B4DKM6 (Paraoxonase) in Homo sapiens

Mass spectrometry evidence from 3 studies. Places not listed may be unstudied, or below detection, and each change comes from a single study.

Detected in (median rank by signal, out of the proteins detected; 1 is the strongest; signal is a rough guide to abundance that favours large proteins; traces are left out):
- blood platelets — rank 2400 of 4100 (1 study)
- T24 cells — rank 3700 of 5700 (1 study)
- AML cells — rank 3800 of 5700 (1 study)